Rattus norvegicus Ppp1r11, E3 ubiquitin-protein ligase PPP1R11

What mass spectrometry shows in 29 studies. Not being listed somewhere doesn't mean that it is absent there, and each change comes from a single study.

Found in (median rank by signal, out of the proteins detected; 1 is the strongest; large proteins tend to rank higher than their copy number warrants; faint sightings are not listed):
spermatids; no. 1500 of 4200 (1 study)
glomerulus; no. 1900 of 6200 (1 study)
frontal cortex; no. 2000 of 4800 (1 study)
left atrium; no. 2200 of 5600 (1 study)
medial amygdala; no. 2200 of 4500 (1 study)
spermatocytes; no. 2200 of 4300 (1 study)
PC12 cells; no. 1800 of 2900 (2 studies, 1100 to 2600)
spleen; no. 1800 of 2600 (1 study)
testis; no. 2400 of 4200 (2 studies, 1800 to 2900)
heart left ventricle; no. 2300 of 3900 (1 study)
kidney tubules; no. 2900 of 5900 (1 study)
heart; no. 2500 of 4200 (3 studies, 1100 to 3000)
spinal cord; no. 2900 of 5500 (2 studies, 2300 to 3600)
cardiomyocytes; no. 2600 of 4000 (1 study)
cultured neuronal cells; no. 3300 of 6300 (1 study)
brain; no. 2600 of 3900 (3 studies, 1800 to 4700)
medial prefrontal cortex; no. 2900 of 4500 (1 study)
cortical neurons; no. 3000 of 4700 (1 study)
right atrium; no. 3500 of 5700 (1 study)
hippocampus; no. 3900 of 6800 (4 studies, 1800 to 4800)
right ventricle; no. 3500 of 5300 (1 study)
left ventricle; no. 3600 of 5400 (1 study)
neurointermediate lobe of pituitary; no. 4500 of 7300 (2 studies, 3500 to 5400)
bone marrow mesenchymal stromal cells; no. 5100 of 7300 (1 study)
INS-1E cells; no. 6600 of 10000 (1 study)

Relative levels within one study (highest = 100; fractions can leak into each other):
fractions of INS-1E cells: cytoplasm 100, whole 20, membranes 1, nucleus 1

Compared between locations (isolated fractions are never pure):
cytoplasm vs total lysate [Rattus norvegicus INS-1E cells]: 4x higher (n=3)
tubules vs glomeruli, after ex vivo perifusion [Rattus norvegicus]: 2.9x lower (n=3)